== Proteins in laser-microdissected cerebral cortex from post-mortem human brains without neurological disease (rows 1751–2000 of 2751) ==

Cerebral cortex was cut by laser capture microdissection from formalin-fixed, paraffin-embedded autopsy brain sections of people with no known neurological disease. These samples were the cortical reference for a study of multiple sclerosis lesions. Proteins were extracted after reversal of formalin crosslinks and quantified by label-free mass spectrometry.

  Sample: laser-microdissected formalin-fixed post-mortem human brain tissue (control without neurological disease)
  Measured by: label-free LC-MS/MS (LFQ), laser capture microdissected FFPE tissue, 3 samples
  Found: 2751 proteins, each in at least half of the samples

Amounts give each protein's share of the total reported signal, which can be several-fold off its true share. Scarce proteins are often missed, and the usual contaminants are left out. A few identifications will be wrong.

Rank,Gene name,Protein name,Abundance (ppm),Seen in
1751,GCDH,"Glutaryl-CoA dehydrogenase, mitochondrial",50,3/3
1752,GAPVD1,GTPase-activating protein and VPS9 domain-containing protein 1,50,3/3
1753,MARK1,Serine/threonine-protein kinase MARK1,50,3/3
1754,UBA5,Ubiquitin-like modifier-activating enzyme 5,50,3/3
1755,MTX1,Metaxin-1,50,3/3
1756,COPA,Coatomer subunit alpha,50,3/3
1757,COPE,Coatomer subunit epsilon,50,3/3
1758,TGM2,Protein-glutamine gamma-glutamyltransferase 2,50,3/3
1759,NCOA7,Nuclear receptor coactivator 7,50,3/3
1760,C2CD5,C2 domain-containing protein 5,50,3/3
1761,STUB1,E3 ubiquitin-protein ligase CHIP,50,3/3
1762,AIDA,"Axin interactor, dorsalization-associated protein",50,3/3
1763,SIRT5,"NAD-dependent protein deacylase sirtuin-5, mitochondrial",50,3/3
1764,TBC1D17,TBC1 domain family member 17,50,3/3
1765,TIMM13,Mitochondrial import inner membrane translocase subunit Tim13,50,3/3
1766,EIF4A1,Eukaryotic initiation factor 4A-I,49,3/3
1767,DNPH1,5-hydroxymethyl-dUMP N-hydrolase,49,3/3
1768,CPNE1,Copine-1,49,3/3
1769,KLC2,Kinesin light chain 2,49,3/3
1770,PAM,Peptidyl-glycine alpha-amidating monooxygenase,49,3/3
1771,ABCD3,ATP-binding cassette sub-family D member 3,49,3/3
1772,TFRC,Transferrin receptor protein 1,49,3/3
1773,TMPO,"Lamina-associated polypeptide 2, isoform alpha",49,3/3
1774,DPP3,Dipeptidyl peptidase 3,49,3/3
1775,ASAH1,Acid ceramidase,49,3/3
1776,EIF4G1,Eukaryotic translation initiation factor 4 gamma 1,49,3/3
1777,NTRK2,BDNF/NT-3 growth factors receptor,49,3/3
1778,NDUFAF3,NADH dehydrogenase [ubiquinone] 1 alpha subcomplex assembly factor 3,49,3/3
1779,USP9X,Ubiquitin carboxyl-terminal hydrolase 9X,48,3/3
1780,LAMA2,Laminin subunit alpha-2,48,3/3
1781,ATPAF1,ATP synthase mitochondrial F1 complex assembly factor 1,48,3/3
1782,NUDT21,Cleavage and polyadenylation specificity factor subunit 5,48,3/3
1783,ADSS2,Adenylosuccinate synthetase isozyme 2,48,3/3
1784,EMC1,ER membrane protein complex subunit 1,48,3/3
1785,PNPLA6,Patatin-like phospholipase domain-containing protein 6,48,3/3
1786,OSBPL1A,Oxysterol-binding protein-related protein 1,48,3/3
1787,GLRX,Glutaredoxin-1,48,3/3
1788,SRC,Proto-oncogene tyrosine-protein kinase Src,48,3/3
1789,LLGL1,Lethal(2) giant larvae protein homolog 1,48,3/3
1790,OSTF1,Osteoclast-stimulating factor 1,48,3/3
1791,LYPLAL1,Lysophospholipase-like protein 1,48,3/3
1792,FBXO41,F-box only protein 41,48,3/3
1793,RTRAF,"RNA transcription, translation and transport factor protein",48,3/3
1794,VPS33A,Vacuolar protein sorting-associated protein 33A,48,3/3
1795,GNG5,Guanine nucleotide-binding protein G(I)/G(S)/G(O) subunit gamma-5,47,3/3
1796,EXOC7,Exocyst complex component 7,47,3/3
1797,PPM1A,Protein phosphatase 1A,47,3/3
1798,HBG2/HBG1,Hemoglobin subunit gamma-2,47,2/3
1799,AJM1,Apical junction component 1 homolog,47,3/3
1800,SUPV3L1,"ATP-dependent RNA helicase SUPV3L1, mitochondrial",47,3/3
1801,RAB39B,Ras-related protein Rab-39B,47,3/3
1802,TMEM256,Transmembrane protein 256,47,3/3
1803,PYCR3,Pyrroline-5-carboxylate reductase 3,47,3/3
1804,CDC73,Parafibromin,47,3/3
1805,MTX2,Metaxin-2,47,3/3
1806,EDF1,Endothelial differentiation-related factor 1,47,3/3
1807,UBE2K,Ubiquitin-conjugating enzyme E2 K,47,3/3
1808,SPTBN4,"Spectrin beta chain, non-erythrocytic 4",47,3/3
1809,ATXN10,Ataxin-10,47,3/3
1810,STX4,Syntaxin-4,47,3/3
1811,ANKMY2,Ankyrin repeat and MYND domain-containing protein 2,47,3/3
1812,CPLX1,Complexin-1,46,3/3
1813,PRXL2A,Peroxiredoxin-like 2A,46,3/3
1814,DIP2B,Disco-interacting protein 2 homolog B,46,3/3
1815,DTNA/DTNB,Dystrobrevin alpha,46,3/3
1816,NGEF,Ephexin-1,46,3/3
1817,NAA15,"N-alpha-acetyltransferase 15, NatA auxiliary subunit",46,3/3
1818,CAPN5,Calpain-5,46,3/3
1819,PSMD12,26S proteasome non-ATPase regulatory subunit 12,46,3/3
1820,TPD52,Tumor protein D52,46,3/3
1821,C2CD2L,Phospholipid transfer protein C2CD2L,46,3/3
1822,PPP1CC,Serine/threonine-protein phosphatase PP1-gamma catalytic subunit,46,3/3
1823,SUB1,Activated RNA polymerase II transcriptional coactivator p15,46,3/3
1824,AMER2,APC membrane recruitment protein 2,46,3/3
1825,PDIA4,Protein disulfide-isomerase A4,45,3/3
1826,HDGFL3,Hepatoma-derived growth factor-related protein 3,45,2/3
1827,CRTAC1,Cartilage acidic protein 1,45,3/3
1828,RAP1GAP2,Rap1 GTPase-activating protein 2,45,3/3
1829,MYDGF,Myeloid-derived growth factor,45,3/3
1830,ETF1,Eukaryotic peptide chain release factor subunit 1,45,3/3
1831,ARHGAP26,Rho GTPase-activating protein 26,45,3/3
1832,RALY,RNA-binding protein Raly,45,3/3
1833,DMAC2L,"ATP synthase subunit s, mitochondrial",45,3/3
1834,OSBP,Oxysterol-binding protein 1,45,3/3
1835,DDOST,Dolichyl-diphosphooligosaccharide--protein glycosyltransferase 48 kDa subunit,45,3/3
1836,ACSL3,Fatty acid CoA ligase Acsl3,45,3/3
1837,VAMP1,Vesicle-associated membrane protein 1,45,3/3
1838,WASF3,Actin-binding protein WASF3,45,3/3
1839,C2CD4C,C2 calcium-dependent domain-containing protein 4C,45,3/3
1840,SORBS1,Sorbin and SH3 domain-containing protein 1,45,3/3
1841,HIP1R,Huntingtin-interacting protein 1-related protein,45,3/3
1842,GLTP,Glycolipid transfer protein,45,3/3
1843,CHP1,Calcineurin B homologous protein 1,45,3/3
1844,FXR1,RNA-binding protein FXR1,45,3/3
1845,RDH13,Retinol dehydrogenase 13,45,3/3
1846,RANGAP1,Ran GTPase-activating protein 1,45,3/3
1847,RPS6KA2,Ribosomal protein S6 kinase alpha-2,44,3/3
1848,RAP1B/RAP1BL,Ras-related protein Rap-1b,44,3/3
1849,IBA57,"Iron-sulfur cluster assembly factor IBA57, mitochondrial",44,3/3
1850,AGFG1,Arf-GAP domain and FG repeat-containing protein 1,44,3/3
1851,CAPG,Macrophage-capping protein,44,3/3
1852,GMPR2,GMP reductase 2,44,3/3
1853,DOCK3,Dedicator of cytokinesis protein 3,44,3/3
1854,FUBP1,Far upstream element-binding protein 1,44,3/3
1855,HDLBP,Vigilin,44,3/3
1856,PCLO,Protein piccolo,44,3/3
1857,QKI,KH domain-containing RNA-binding protein QKI,44,3/3
1858,COL1A1,Collagen alpha-1(I) chain,44,3/3
1859,BCAS1,Breast carcinoma-amplified sequence 1,44,3/3
1860,DENR,Density-regulated protein,44,3/3
1861,SYNPR,Synaptoporin,44,3/3
1862,COPB2,Coatomer subunit beta',44,3/3
1863,PMPCA,Mitochondrial-processing peptidase subunit alpha,43,3/3
1864,ITPK1,Inositol-tetrakisphosphate 1-kinase,43,3/3
1865,ZC2HC1A,Zinc finger C2HC domain-containing protein 1A,43,3/3
1866,BPNT1,"3'(2'),5'-bisphosphate nucleotidase 1",43,3/3
1867,ERO1A,ERO1-like protein alpha,43,3/3
1868,IPO9,Importin-9,43,3/3
1869,TPP2,Tripeptidyl-peptidase 2,43,3/3
1870,ABHD16A,Phosphatidylserine lipase ABHD16A,43,3/3
1871,RASAL1,RasGAP-activating-like protein 1,43,3/3
1872,COPG1,Coatomer subunit gamma-1,43,3/3
1873,BCAS3,BCAS3 microtubule associated cell migration factor,43,3/3
1874,ALDH3A2,Aldehyde dehydrogenase family 3 member A2,43,3/3
1875,SH3GLB1,Endophilin-B1,43,3/3
1876,TIMM8A,Mitochondrial import inner membrane translocase subunit Tim8 A,43,3/3
1877,PPP6C,Serine/threonine-protein phosphatase 6 catalytic subunit,43,3/3
1878,GLIPR2,Golgi-associated plant pathogenesis-related protein 1,43,3/3
1879,TIGAR,"Fructose-2,6-bisphosphatase TIGAR",43,3/3
1880,PSMD4,26S proteasome non-ATPase regulatory subunit 4,43,3/3
1881,TNXB,Tenascin-X,43,3/3
1882,AMPD2,AMP deaminase 2,43,3/3
1883,CLIC4,Chloride intracellular channel protein 4,43,3/3
1884,KIF3A,Kinesin-like protein KIF3A,43,3/3
1885,FSD1L,FSD1-like protein,43,3/3
1886,STXBP5L,Syntaxin-binding protein 5-like,43,3/3
1887,CHMP6,Charged multivesicular body protein 6,42,3/3
1888,AFDN,Afadin,42,3/3
1889,SCN2B,Sodium channel regulatory subunit beta-2,42,3/3
1890,ARL6IP1,ADP-ribosylation factor-like protein 6-interacting protein 1,42,3/3
1891,PPIF,"Peptidyl-prolyl cis-trans isomerase F, mitochondrial",42,3/3
1892,HCN4/HCN1,Potassium/sodium hyperpolarization-activated cyclic nucleotide-gated channel 4,42,3/3
1893,VAC14,Protein VAC14 homolog,42,3/3
1894,EHD1,EH domain-containing protein 1,42,3/3
1895,SGTB,Small glutamine-rich tetratricopeptide repeat-containing protein beta,42,3/3
1896,CEP170,Centrosomal protein of 170 kDa,42,3/3
1897,SLC6A11,Sodium- and chloride-dependent GABA transporter 3,42,3/3
1898,EIF3B,Eukaryotic translation initiation factor 3 subunit B,42,3/3
1899,ABHD11,sn-1-specific diacylglycerol lipase ABHD11,42,3/3
1900,ITSN1,Intersectin-1,42,3/3
1901,ARL2,ADP-ribosylation factor-like protein 2,42,3/3
1902,PTPN23,Tyrosine-protein phosphatase non-receptor type 23,42,3/3
1903,SLC30A9,"Proton-coupled zinc antiporter SLC30A9, mitochondrial",41,3/3
1904,HLA-A,"HLA class I histocompatibility antigen, A alpha chain",41,3/3
1905,SPRYD4,SPRY domain-containing protein 4,41,3/3
1906,RPS15,Small ribosomal subunit protein uS19,41,3/3
1907,SMS,Spermine synthase,41,3/3
1908,GUCY1B1,Guanylate cyclase soluble subunit beta-1,41,3/3
1909,CNPY2,Protein canopy homolog 2,41,3/3
1910,MTARC2,Mitochondrial amidoxime reducing component 2,41,3/3
1911,HMGN2/HMGN3,Non-histone chromosomal protein HMG-17,41,3/3
1912,SLC27A4,Long-chain fatty acid transport protein 4,41,3/3
1913,COPB1,Coatomer subunit beta,41,3/3
1914,TSFM,"Elongation factor Ts, mitochondrial",41,3/3
1915,DHX15,ATP-dependent RNA helicase DHX15,41,3/3
1916,ARL15,ADP-ribosylation factor-like protein 15,41,3/3
1917,NUDT5,ADP-sugar pyrophosphatase,41,3/3
1918,SRGAP3,SLIT-ROBO Rho GTPase-activating protein 3,41,3/3
1919,MTMR2,"Phosphatidylinositol-3,5-bisphosphate 3-phosphatase MTMR2",41,3/3
1920,PFDN5,Prefoldin subunit 5,41,2/3
1921,CSNK2A2,Casein kinase II subunit alpha',41,3/3
1922,STARD7,"StAR-related lipid transfer protein 7, mitochondrial",40,3/3
1923,NOVA2,RNA-binding protein Nova-2,40,3/3
1924,TRAPPC4,Trafficking protein particle complex subunit 4,40,3/3
1925,KIAA1217,Sickle tail protein homolog,40,3/3
1926,ACTB,"Actin, cytoplasmic 1",40,3/3
1927,TAMM41,"Phosphatidate cytidylyltransferase, mitochondrial",40,3/3
1928,NUDCD3,NudC domain-containing protein 3,40,3/3
1929,CALCOCO1,Calcium-binding and coiled-coil domain-containing protein 1,40,3/3
1930,CHDH,"Choline dehydrogenase, mitochondrial",40,3/3
1931,ACBD7,Acyl-CoA-binding domain-containing protein 7,40,3/3
1932,HIGD2A,"HIG1 domain family member 2A, mitochondrial",40,3/3
1933,STK39,STE20/SPS1-related proline-alanine-rich protein kinase,40,3/3
1934,ETHE1,"Persulfide dioxygenase ETHE1, mitochondrial",40,3/3
1935,GFM1,"Elongation factor G, mitochondrial",40,3/3
1936,EXOC4,Exocyst complex component 4,40,3/3
1937,NCLN,BOS complex subunit NCLN,40,3/3
1938,KCTD4,BTB/POZ domain-containing protein KCTD4,40,3/3
1939,NF1,Neurofibromin,40,3/3
1940,NIPSNAP3B,Protein NipSnap homolog 3B,40,2/3
1941,LYSMD1,LysM and putative peptidoglycan-binding domain-containing protein 1,40,3/3
1942,BRSK1,Serine/threonine-protein kinase BRSK1,40,3/3
1943,TJP1,Tight junction protein 1,40,3/3
1944,LRRC73,Leucine-rich repeat-containing protein 73,40,3/3
1945,PRKDC,DNA-dependent protein kinase catalytic subunit,39,3/3
1946,GABRB1,Gamma-aminobutyric acid receptor subunit beta-1,39,3/3
1947,ARHGAP35,Rho GTPase-activating protein 35,39,3/3
1948,CASTOR2,Cytosolic arginine sensor for mTORC1 subunit 2,39,3/3
1949,ADO,2-aminoethanethiol dioxygenase,39,3/3
1950,TSG101,Tumor susceptibility gene 101 protein,39,3/3
1951,DDX6,Probable ATP-dependent RNA helicase DDX6,39,3/3
1952,PABPC4,Polyadenylate-binding protein 4,39,3/3
1953,STRN3,Striatin-3,39,3/3
1954,ITPR1,"Inositol 1,4,5-trisphosphate-gated calcium channel ITPR1",39,3/3
1955,FAH,Fumarylacetoacetase,39,3/3
1956,SF1,Splicing factor 1,39,2/3
1957,CYB5B,Cytochrome b5 type B,39,3/3
1958,AQP1,Aquaporin-1,39,2/3
1959,KIFAP3,Kinesin-associated protein 3,39,3/3
1960,SCAMP3,Secretory carrier-associated membrane protein 3,39,2/3
1961,TLN1,Talin-1,39,3/3
1962,SMYD3,Histone-lysine N-methyltransferase SMYD3,39,3/3
1963,GPR158,Metabotropic glycine receptor,39,3/3
1964,OPTN,Optineurin,39,3/3
1965,LEMD2,LEM domain-containing protein 2,39,3/3
1966,WFS1,Wolframin,39,3/3
1967,CDIP1,Cell death-inducing p53-target protein 1,39,3/3
1968,LGALS3BP,Galectin-3-binding protein,38,3/3
1969,LAMTOR3,Ragulator complex protein LAMTOR3,38,3/3
1970,KIF3B/KIF3C,Kinesin-like protein KIF3B,38,3/3
1971,ELMO1,Engulfment and cell motility protein 1,38,3/3
1972,PLEKHB1,Pleckstrin homology domain-containing family B member 1,38,3/3
1973,PANK4,4'-phosphopantetheine phosphatase,38,3/3
1974,SPR,Sepiapterin reductase,38,3/3
1975,GNG10,Guanine nucleotide-binding protein G(I)/G(S)/G(O) subunit gamma-10,38,3/3
1976,PRKAA1,5'-AMP-activated protein kinase catalytic subunit alpha-1,38,3/3
1977,EXOG,"Nuclease EXOG, mitochondrial",38,3/3
1978,MACROD1,ADP-ribose glycohydrolase MACROD1,38,3/3
1979,PPOX,Protoporphyrinogen oxidase,38,3/3
1980,TANC2,Protein TANC2,38,3/3
1981,CD44,CD44 antigen,38,2/3
1982,TRAPPC5,Trafficking protein particle complex subunit 5,38,3/3
1983,BPGM,Bisphosphoglycerate mutase,38,3/3
1984,TRAPPC6B,Trafficking protein particle complex subunit 6B,38,3/3
1985,PICK1,PRKCA-binding protein,38,3/3
1986,CAMK1,Calcium/calmodulin-dependent protein kinase type 1,37,3/3
1987,REPS2,RalBP1-associated Eps domain-containing protein 2,37,3/3
1988,COQ8A,"Atypical kinase COQ8A, mitochondrial",37,3/3
1989,NUDT16,U8 snoRNA-decapping enzyme,37,3/3
1990,LRSAM1,E3 ubiquitin-protein ligase LRSAM1,37,3/3
1991,RIMBP2,RIMS-binding protein 2,37,3/3
1992,SHISA7,Protein shisa-7,37,3/3
1993,SNRPE,Small nuclear ribonucleoprotein E,37,3/3
1994,CAPN2,Calpain-2 catalytic subunit,37,3/3
1995,PTRHD1,Putative peptidyl-tRNA hydrolase PTRHD1,37,3/3
1996,PTK2,Focal adhesion kinase 1,37,3/3
1997,HECW2,E3 ubiquitin-protein ligase HECW2,37,3/3
1998,SNAP29,Synaptosomal-associated protein 29,37,3/3
1999,GLRX5,"Glutaredoxin-related protein 5, mitochondrial",37,3/3
2000,ATP6V1G1,V-type proton ATPase subunit G 1,37,3/3